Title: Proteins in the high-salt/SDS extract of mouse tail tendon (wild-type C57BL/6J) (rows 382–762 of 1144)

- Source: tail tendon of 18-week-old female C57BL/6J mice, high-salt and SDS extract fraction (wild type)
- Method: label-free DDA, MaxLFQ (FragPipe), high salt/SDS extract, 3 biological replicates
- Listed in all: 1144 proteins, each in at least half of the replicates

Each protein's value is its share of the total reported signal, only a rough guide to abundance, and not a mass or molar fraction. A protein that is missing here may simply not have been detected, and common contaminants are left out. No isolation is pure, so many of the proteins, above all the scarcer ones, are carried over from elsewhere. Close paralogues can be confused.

rank,gene,protein,abundance (ppm)
382,Cyc1,"Cytochrome c1, heme protein, mitochondrial",150
383,Mtco2,Cytochrome c oxidase subunit 2,150
384,Nap1l4,Nucleosome assembly protein 1-like 4,140
385,Itpr3,"Inositol 1,4,5-trisphosphate-gated calcium channel ITPR3",140
386,Rpl9,Large ribosomal subunit protein uL6,140
387,Ncl,Nucleolin,140
388,Rpl19,Large ribosomal subunit protein eL19,140
389,Ptgfrn,Prostaglandin F2 receptor negative regulator,140
390,Myof,Myoferlin,140
391,Ddx5,Probable ATP-dependent RNA helicase DDX5,140
392,Esd,S-formylglutathione hydrolase,140
393,Sdhb,"Succinate dehydrogenase [ubiquinone] iron-sulfur subunit, mitochondrial",140
394,Flnc,Filamin-C,140
395,Atp2a2,Sarcoplasmic/endoplasmic reticulum calcium ATPase 2,140
396,Ttr,Transthyretin,140
397,S100a10,Protein S100-A10,140
398,Ecm2,Extracellular matrix protein 2,140
399,Pycr1,"Pyrroline-5-carboxylate reductase 1, mitochondrial",140
400,Atl3,Atlastin-3,140
401,Capza2,F-actin-capping protein subunit alpha-2,140
402,Rps12,Small ribosomal subunit protein eS12,130
403,Cdc42,Cell division control protein 42 homolog,130
404,Fbln2,Fibulin-2,130
405,Rcn3,Reticulocalbin-3,130
406,Niban1,Protein Niban 1,130
407,Hip1,Huntingtin-interacting protein 1,130
408,Tmx3,Protein disulfide-isomerase TMX3,130
409,Slc16a1,Monocarboxylate transporter 1,130
410,Snrpd2,Small nuclear ribonucleoprotein Sm D2,130
411,Calu,Calumenin,130
412,Mdh1,"Malate dehydrogenase, cytoplasmic",130
413,Tpm4,Tropomyosin alpha-4 chain,130
414,Casq1,Calsequestrin-1,130
415,Col5a1,Collagen alpha-1(V) chain,130
416,Arpc2,Actin-related protein 2/3 complex subunit 2,130
417,Mcu,"Calcium uniporter protein, mitochondrial",130
418,Crtap,Cartilage-associated protein,130
419,Cnp,"2',3'-cyclic-nucleotide 3'-phosphodiesterase",130
420,Fkbp10,Peptidyl-prolyl cis-trans isomerase FKBP10,130
421,Ephx1,Epoxide hydrolase 1,130
422,Arpc1b,Actin-related protein 2/3 complex subunit 1B,130
423,Hnrnpab,Heterogeneous nuclear ribonucleoprotein A/B,130
424,Txndc5,Thioredoxin domain-containing protein 5,130
425,Clu,Clusterin,130
426,Atp5pb,"ATP synthase peripheral stalk subunit b, mitochondrial",120
427,Myl2,"Myosin regulatory light chain 2, ventricular/cardiac muscle isoform",120
428,Ap2b1,AP-2 complex subunit beta,120
429,Ogdh,2-oxoglutarate dehydrogenase complex component E1,120
430,Uqcrc1,"Cytochrome b-c1 complex subunit 1, mitochondrial",120
431,Cyb5a,Cytochrome b5,120
432,Serpina3k,"Serine (or cysteine) peptidase inhibitor, clade A, member 3K",120
433,Spcs1,Signal peptidase complex subunit 1,120
434,Idh1,Isocitrate dehydrogenase [NADP] cytoplasmic,120
435,Rbm3,RNA-binding protein 3,120
436,Mfsd10,Major facilitator superfamily domain-containing protein 10,120
437,Atp5pd,"ATP synthase peripheral stalk subunit d, mitochondrial",120
438,Ehd1,EH domain-containing protein 1,120
439,Tor1aip1,Torsin-1A-interacting protein 1,120
440,Adh5,Alcohol dehydrogenase class-3,120
441,Sfpq,"Splicing factor, proline- and glutamine-rich",120
442,Rer1,Protein RER1,120
443,Atp1b3,Sodium/potassium-transporting ATPase subunit beta-3,120
444,Rpl38,Large ribosomal subunit protein eL38,120
445,Nop58,Nucleolar protein 58,120
446,Ighg2b,Immunoglobulin heavy constant gamma 2B,120
447,Srsf7,Serine/arginine-rich splicing factor 7,120
448,Lims1,LIM and senescent cell antigen-like-containing domain protein 1,120
449,Itgb4,Integrin beta-4,120
450,Capn2,Calpain-2 catalytic subunit,120
451,Rplp0,Large ribosomal subunit protein uL10,120
452,Vit,Vitrin,110
453,Ap2m1,AP-2 complex subunit mu,110
454,Acaa2,"3-ketoacyl-CoA thiolase, mitochondrial",110
455,Hdlbp,Vigilin,110
456,Dld,"Dihydrolipoyl dehydrogenase, mitochondrial",110
457,Rras,Ras-related protein R-Ras,110
458,Tpi1,Triosephosphate isomerase,110
459,Etfb,Electron transfer flavoprotein subunit beta,110
460,Gdi2,Rab GDP dissociation inhibitor beta,110
461,Rnh1,Ribonuclease inhibitor,110
462,Coro1c,Coronin-1C,110
463,Mcpt4,Mast cell protease 4,110
464,Calr,Calreticulin,110
465,Tbl2,Transducin beta-like protein 2,110
466,Atp5f1c,"ATP synthase F(1) complex subunit gamma, mitochondrial",110
467,Nras,GTPase NRas,110
468,Postn,Periostin,110
469,Cd109,CD109 antigen,110
470,Pafah1b1,Platelet-activating factor acetylhydrolase IB subunit beta,110
471,Neb,Nebulin,110
472,Hint1,Adenosine 5'-monophosphoramidase HINT1,110
473,Rab18,Ras-related protein Rab-18,110
474,Slc44a2,Choline transporter-like protein,110
475,Ybx3,Y-box-binding protein 3,110
476,Pygb,"Glycogen phosphorylase, brain form",110
477,Wdr1,WD repeat-containing protein 1,110
478,Vps35,Vacuolar protein sorting-associated protein 35,110
479,Tmed7,Transmembrane emp24 domain-containing protein 7,110
480,A1bg,Alpha-1B-glycoprotein,110
481,Ap2a2,AP-2 complex subunit alpha-2,110
482,Esyt1,Extended synaptotagmin-1,110
483,Septin8,Septin-8,110
484,Cbx3,Chromobox protein homolog 3,110
485,Septin9,Septin-9,110
486,Hnrnpa2b1,Heterogeneous nuclear ribonucleoproteins A2/B1,100
487,Hspd1,"60 kDa heat shock protein, mitochondrial",100
488,Nop56,Nucleolar protein 56,100
489,Fth1,Ferritin heavy chain,100
490,Rap1a,Ras-related protein Rap-1A,100
491,Rab2a,Ras-related protein Rab-2A,100
492,Fgg,Fibrinogen gamma chain,100
493,Lama2,Laminin subunit alpha-2,100
494,Nedd4,E3 ubiquitin-protein ligase NEDD4,100
495,Atp1a2,Sodium/potassium-transporting ATPase subunit alpha-2,100
496,Gatd3,"Glutamine amidotransferase-like class 1 domain-containing protein 3, mitochondrial",100
497,Capns1,Calpain small subunit 1,100
498,Calu,Calumenin,100
499,Hnrnpd,Heterogeneous nuclear ribonucleoprotein D0,100
500,Sod1,Superoxide dismutase [Cu-Zn],99
501,Ifitm2,Interferon-induced transmembrane protein 2,99
502,Lamb1,Laminin subunit beta-1,99
503,Dnm1,Dynamin-1,99
504,Fscn1,Fascin,98
505,Syvn1,E3 ubiquitin-protein ligase synoviolin,98
506,Ddah2,Putative hydrolase DDAH2,98
507,Dsp,Desmoplakin,98
508,Lman1,Protein ERGIC-53,98
509,Dlat,"Dihydrolipoyllysine-residue acetyltransferase component of pyruvate dehydrogenase complex, mitochondrial",98
510,Nfix,Nuclear factor 1 X-type,97
511,Csrp1,Cysteine and glycine-rich protein 1,97
512,Cycs,"Cytochrome c, somatic",97
513,Slc25a1,"Tricarboxylate transport protein, mitochondrial",97
514,Sec23a,Protein transport protein Sec23A,97
515,Adh1,Alcohol dehydrogenase 1,96
516,Cisd1,CDGSH iron-sulfur domain-containing protein 1,96
517,Aebp1,Adipocyte enhancer-binding protein 1,96
518,Atp2b1,Plasma membrane calcium-transporting ATPase 1,96
519,Ahcyl2,Putative adenosylhomocysteinase 3,96
520,Eea1,Early endosome antigen 1,96
521,Apoe,Apolipoprotein E,95
522,Ddx3x,ATP-dependent RNA helicase DDX3X,95
523,Ikbip,Inhibitor of nuclear factor kappa-B kinase-interacting protein,95
524,Etfdh,"Electron transfer flavoprotein-ubiquinone oxidoreductase, mitochondrial",95
525,Hnrnpm,Heterogeneous nuclear ribonucleoprotein M,95
526,Cenpv,Centromere protein V,95
527,Mlec,Malectin,95
528,Tmpo,"Lamina-associated polypeptide 2, isoforms beta/delta/epsilon/gamma",94
529,Prdx2,Peroxiredoxin-2,94
530,Slc25a24,Mitochondrial adenyl nucleotide antiporter SLC25A24,94
531,Uchl1,Ubiquitin carboxyl-terminal hydrolase isozyme L1,93
532,Cox6c,Cytochrome c oxidase subunit 6C,93
533,Sgpl1,Sphingosine-1-phosphate lyase 1,93
534,Add1,Alpha-adducin,93
535,Rbmx,"RNA-binding motif protein, X chromosome",93
536,Psma6,Proteasome subunit alpha type-6,93
537,Rpl30,Large ribosomal subunit protein eL30,92
538,Synm,Synemin,92
539,Aldh18a1,Delta-1-pyrroline-5-carboxylate synthase,91
540,Emilin2,EMILIN-2,91
541,Rps23,Small ribosomal subunit protein uS12,91
542,Eif3c,Eukaryotic translation initiation factor 3 subunit C,91
543,Mecp2,Methyl-CpG-binding protein 2,91
544,Nid2,Nidogen-2,91
545,Snx2,Sorting nexin-2,90
546,Fermt2,Fermitin family homolog 2,90
547,Psmd2,26S proteasome non-ATPase regulatory subunit 2,90
548,Alyref,THO complex subunit 4,90
549,Anxa8,Annexin A8,90
550,Fasn,Fatty acid synthase,89
551,Hsd17b12,Very-long-chain 3-oxoacyl-CoA reductase,89
552,Eif4a1,Eukaryotic initiation factor 4A-I,89
553,Tufm,"Elongation factor Tu, mitochondrial",89
554,Ssr4,Translocon-associated protein subunit delta,89
555,Rpl36a,Large ribosomal subunit protein eL42,88
556,Slc3a2,Amino acid transporter heavy chain SLC3A2,88
557,Ccdc3,Coiled-coil domain-containing protein 3,88
558,Mag,Myelin-associated glycoprotein,88
559,Tubb2b,Tubulin beta-2B chain,87
560,Efemp2,EGF-containing fibulin-like extracellular matrix protein 2,87
561,Emd,Emerin,87
562,Ndrg1,Protein NDRG1,87
563,Atp6v1a,V-type proton ATPase catalytic subunit A,87
564,Atp5po,"ATP synthase peripheral stalk subunit OSCP, mitochondrial",87
565,Cers2,Ceramide synthase 2,87
566,Fkbp11,Peptidyl-prolyl cis-trans isomerase FKBP11,87
567,Mrc1,Macrophage mannose receptor 1,86
568,Serpina1d,Alpha-1-antitrypsin 1-4,86
569,Pdgfrb,Platelet-derived growth factor receptor beta,86
570,Lama4,Laminin subunit alpha-4,86
571,Cltb,Clathrin light chain B,86
572,Phb2,Prohibitin-2,86
573,Tram1,Translocating chain-associated membrane protein 1,86
574,Pdha1,"Pyruvate dehydrogenase E1 component subunit alpha, somatic form, mitochondrial",84
575,Igkc,Immunoglobulin kappa constant,84
576,Camk2d,Calcium/calmodulin-dependent protein kinase type II subunit delta,84
577,Des,Desmin,84
578,Rpl12,Large ribosomal subunit protein uL11,84
579,Snx1,Sorting nexin-1,84
580,Tns1,Tensin-1,83
581,Arcn1,Coatomer subunit delta,83
582,Pgam1,Phosphoglycerate mutase 1,83
583,Susd2,Sushi domain-containing protein 2,83
584,Cs,"Citrate synthase, mitochondrial",82
585,Arpc5,Actin-related protein 2/3 complex subunit 5,82
586,Apoh,Beta-2-glycoprotein 1,82
587,Tuba4a,Tubulin alpha-4A chain,82
588,Psma7,Proteasome subunit alpha type-7,82
589,Crispld2,Cysteine-rich secretory protein LCCL domain-containing 2,82
590,Dctn1,Dynactin subunit 1,81
591,Acbd3,Golgi resident protein GCP60,81
592,Psmd3,26S proteasome non-ATPase regulatory subunit 3,81
593,Hnrnpk,Heterogeneous nuclear ribonucleoprotein K,81
594,Cd47,Leukocyte surface antigen CD47,81
595,Micu2,"Calcium uptake protein 2, mitochondrial",81
596,Pgrmc1,Membrane-associated progesterone receptor component 1,80
597,Anxa11,Annexin A11,80
598,Phb1,Prohibitin 1,80
599,Rpl36,Large ribosomal subunit protein eL36,80
600,Psmd11,26S proteasome non-ATPase regulatory subunit 11,79
601,Ran,GTP-binding nuclear protein Ran,79
602,M6pr,Cation-dependent mannose-6-phosphate receptor,79
603,Acadl,"Long-chain specific acyl-CoA dehydrogenase, mitochondrial",79
604,Ces1c,Carboxylesterase 1C,79
605,Coro1b,Coronin-1B,79
606,Dusp3,Dual specificity protein phosphatase 3,79
607,Ctnna1,Catenin alpha-1,78
608,Ap3b1,AP-3 complex subunit beta-1,78
609,Spcs2,Signal peptidase complex subunit 2,78
610,Cthrc1,Collagen triple helix repeat-containing protein 1,78
611,Cap1,Adenylyl cyclase-associated protein 1,78
612,Fam114a1,Protein Noxp20,77
613,Ppp2r1a,Serine/threonine-protein phosphatase 2A 65 kDa regulatory subunit A alpha isoform,77
614,Psma3,Proteasome subunit alpha type-3,77
615,Prkar1a,cAMP-dependent protein kinase type I-alpha regulatory subunit,76
616,Eef1g,Elongation factor 1-gamma,76
617,Dnajc5,DnaJ homolog subfamily C member 5,76
618,Fbl,rRNA 2'-O-methyltransferase fibrillarin,76
619,Ap1b1,AP-1 complex subunit beta-1,76
620,Copb2,Coatomer subunit beta',76
621,Snrpd1,Small nuclear ribonucleoprotein Sm D1,75
622,Nptn,Neuroplastin,75
623,Plpp3,Phospholipid phosphatase 3,75
624,Psmc1,26S proteasome regulatory subunit 4,75
625,Endod1,Endonuclease domain-containing 1 protein,75
626,Sun1,SUN domain-containing protein 1,75
627,Rab11b,Ras-related protein Rab-11B,75
628,Gnai3,Guanine nucleotide-binding protein G(i) subunit alpha-3,74
629,Ndufa8,NADH dehydrogenase [ubiquinone] 1 alpha subcomplex subunit 8,74
630,Lmnb2,Lamin-B2,74
631,Thbs1,Thrombospondin-1,74
632,Syncrip,Heterogeneous nuclear ribonucleoprotein Q,73
633,Eftud2,116 kDa U5 small nuclear ribonucleoprotein component,73
634,Ahsg,Alpha-2-HS-glycoprotein,73
635,Tars1,"Threonine--tRNA ligase 1, cytoplasmic",72
636,Hnrnpl,Heterogeneous nuclear ribonucleoprotein L,71
637,Sec24d,"SEC24 homolog D, COPII coat complex component",71
638,Hspb1,Heat shock protein beta-1,71
639,Tnni1,"Troponin I, slow skeletal muscle",71
640,Clta,Clathrin light chain A,71
641,Gpx4,Phospholipid hydroperoxide glutathione peroxidase GPX4,71
642,Prdx3,"Thioredoxin-dependent peroxide reductase, mitochondrial",70
643,Gna13,Guanine nucleotide-binding protein subunit alpha-13,70
644,Chchd3,MICOS complex subunit Mic19,70
645,Rpsa,Small ribosomal subunit protein uS2,70
646,Hk1,Hexokinase-1,69
647,Tmx1,Thioredoxin-related transmembrane protein 1,69
648,Uso1,General vesicular transport factor p115,69
649,Tomm70,Mitochondrial import receptor subunit TOM70,69
650,Psmd6,26S proteasome non-ATPase regulatory subunit 6,68
651,Rps21,Small ribosomal subunit protein eS21,68
652,Gc,Vitamin D-binding protein,68
653,Cand1,Cullin-associated NEDD8-dissociated protein 1,68
654,Actr2,Actin-related protein 2,68
655,Srsf10,Serine/arginine-rich splicing factor 10,67
656,Mvp,Major vault protein,67
657,Tmx4,Thioredoxin-related transmembrane protein 4,67
658,Arhgap1,Rho GTPase-activating protein 1,67
659,Kank2,KN motif and ankyrin repeat domain-containing protein 2,67
660,Ptges,Prostaglandin E synthase,67
661,Plp1,Myelin proteolipid protein,67
662,Pmp2,Myelin P2 protein,66
663,Sec13,Protein SEC13 homolog,66
664,Scara3,Scavenger receptor class A member 3,66
665,Trip11,Thyroid hormone receptor interactor 11,66
666,Sec11a,Signal peptidase complex catalytic subunit SEC11A,65
667,Sod2,"Superoxide dismutase [Mn], mitochondrial",65
668,Acadvl,"Very long-chain specific acyl-CoA dehydrogenase, mitochondrial",65
669,H1-1,Histone H1.1,65
670,Ebp,"3-beta-hydroxysteroid-Delta(8),Delta(7)-isomerase",65
671,Acadm,"Medium-chain specific acyl-CoA dehydrogenase, mitochondrial",65
672,Tm9sf4,Transmembrane 9 superfamily member 4,65
673,Sntb2,Beta-2-syntrophin,65
674,Ptbp1,Polypyrimidine tract-binding protein 1,65
675,Cfh,Complement factor H,65
676,Numa1,Nuclear mitotic apparatus protein 1,65
677,Calm1,Calmodulin-1,64
678,Adk,Adenosine kinase,64
679,Letm1,Mitochondrial proton/calcium exchanger protein,64
680,Ergic1,Endoplasmic reticulum-Golgi intermediate compartment protein 1,64
681,Myo6,Unconventional myosin-VI,64
682,Ddah1,"N(G),N(G)-dimethylarginine dimethylaminohydrolase 1",64
683,Sec31a,Protein transport protein Sec31A,64
684,Arpc4,Actin-related protein 2/3 complex subunit 4,64
685,Ndufa13,NADH dehydrogenase [ubiquinone] 1 alpha subcomplex subunit 13,63
686,Pdlim5,PDZ and LIM domain protein 5,63
687,Prkcsh,Glucosidase 2 subunit beta,63
688,Ppp3ca,Protein phosphatase 3 catalytic subunit alpha,63
689,Plg,Plasminogen,63
690,Matn4,Matrilin-4,63
691,Myh14,Myosin-14,63
692,P3h3,Prolyl 3-hydroxylase 3,62
693,Psma4,Proteasome subunit alpha type-4,62
694,Lamp2,Lysosome-associated membrane glycoprotein 2,62
695,Ctsk,Cathepsin K,62
696,Col16a1,Collagen alpha-1(XVI) chain,62
697,Macroh2a1,Core histone macro-H2A.1,62
698,Cspg4,Chondroitin sulfate proteoglycan 4,62
699,Dlst,"Dihydrolipoyllysine-residue succinyltransferase component of 2-oxoglutarate dehydrogenase complex, mitochondrial",62
700,Jup,Junction plakoglobin,61
701,Cyfip1,Cytoplasmic FMR1-interacting protein 1,61
702,Sacm1l,Phosphatidylinositol-3-phosphatase SAC1,61
703,Ak1,Adenylate kinase isoenzyme 1,61
704,Sucla2,"Succinate--CoA ligase [ADP-forming] subunit beta, mitochondrial",61
705,Uqcrfs1,"Cytochrome b-c1 complex subunit Rieske, mitochondrial",61
706,Hnrnpdl,Heterogeneous nuclear ribonucleoprotein D-like,60
707,Dctn2,Dynactin subunit 2,60
708,Hsp90aa1,Heat shock protein HSP 90-alpha,60
709,Zmpste24,CAAX prenyl protease 1 homolog,60
710,Cct6a,T-complex protein 1 subunit zeta,60
711,Tfg,Trk-fused gene,60
712,Ass1,Argininosuccinate synthase,60
713,Vapb,Vesicle-associated membrane protein-associated protein B,60
714,Aars1,"Alanine--tRNA ligase, cytoplasmic",60
715,Hdgf,Hepatoma-derived growth factor,60
716,Eif3e,Eukaryotic translation initiation factor 3 subunit E,60
717,Itga5,Integrin alpha-5,60
718,Sigmar1,Sigma non-opioid intracellular receptor 1,59
719,Esyt2,Extended synaptotagmin-2,59
720,Mtch2,Mitochondrial carrier homolog 2,59
721,Rab6a,Ras-related protein Rab-6A,59
722,Dag1,Dystroglycan 1,59
723,Mapk3,Mitogen-activated protein kinase 3,58
724,Kif5b,Kinesin-1 heavy chain,58
725,Suclg1,"Succinate--CoA ligase [ADP/GDP-forming] subunit alpha, mitochondrial",58
726,Sypl1,Synaptophysin-like protein 1,58
727,Ap2a1,AP-2 complex subunit alpha-1,58
728,Cct2,T-complex protein 1 subunit beta,58
729,Drp2,Dystrophin-related protein 2,57
730,Prkaca,cAMP-dependent protein kinase catalytic subunit alpha,57
731,C4b,Complement C4-B,57
732,Psmd5,26S proteasome non-ATPase regulatory subunit 5,57
733,Mtdh,Protein LYRIC,57
734,Hnrnpa1,Heterogeneous nuclear ribonucleoprotein A1,57
735,Psmc2,26S proteasome regulatory subunit 7,57
736,Rps27,Small ribosomal subunit protein eS27,57
737,Aldh3a2,Aldehyde dehydrogenase family 3 member A2,57
738,Dad1,Dolichyl-diphosphooligosaccharide--protein glycosyltransferase subunit DAD1,57
739,Dync1li1,Cytoplasmic dynein 1 light intermediate chain 1,56
740,Pfn1,Profilin-1,56
741,Nono,Non-POU domain-containing octamer-binding protein,56
742,Pgrmc2,Membrane-associated progesterone receptor component 2,56
743,Cbr1,Carbonyl reductase [NADPH] 1,56
744,Gpx1,Glutathione peroxidase 1,56
745,Cadm4,Cell adhesion molecule 4,56
746,Pgd,"6-phosphogluconate dehydrogenase, decarboxylating",56
747,Ndufs3,"NADH dehydrogenase [ubiquinone] iron-sulfur protein 3, mitochondrial",55
748,Mylk,"Myosin light chain kinase, smooth muscle",55
749,Psmd1,26S proteasome non-ATPase regulatory subunit 1,55
750,Dhx9,ATP-dependent RNA helicase A,55
751,Dhrs7,Dehydrogenase/reductase SDR family member 7,55
752,Trim28,Transcription intermediary factor 1-beta,55
753,Xpo1,Exportin-1,55
754,Srsf6,Serine/arginine-rich splicing factor 6,54
755,Tm9sf3,Transmembrane 9 superfamily member 3,54
756,Psma1,Proteasome subunit alpha type-1,54
757,Mthfd1l,"Monofunctional C1-tetrahydrofolate synthase, mitochondrial",54
758,Apoa4,Apolipoprotein A-IV,54
759,Uqcrq,Cytochrome b-c1 complex subunit 8,53
760,Ldhb,L-lactate dehydrogenase B chain,53
761,Psmb1,Proteasome subunit beta type-1,53
762,Ndufs1,"NADH-ubiquinone oxidoreductase 75 kDa subunit, mitochondrial",53